Title: Macaca fascicularis brain cDNA clone: QmoA-12039, similar to human proliferation-associated 2G4, 38kDa (PA2G4), mRNA, RefSeq: NM_006191.1 (PA2G4) in Macaca fascicularis

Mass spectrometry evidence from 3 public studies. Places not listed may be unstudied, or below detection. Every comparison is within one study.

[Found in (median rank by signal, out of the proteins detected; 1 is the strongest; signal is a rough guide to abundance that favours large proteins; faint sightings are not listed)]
* spinal cord  rank 890 of 5200 (1 study)
* liver  rank 940 of 4300 (1 study)
* cerebral cortex  rank 1200 of 5300 (1 study)

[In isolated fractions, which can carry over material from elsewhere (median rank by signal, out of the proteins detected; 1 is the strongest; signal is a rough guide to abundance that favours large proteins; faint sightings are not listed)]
* cerebral cortex, synaptosomes  rank 790 of 7900 (1 study)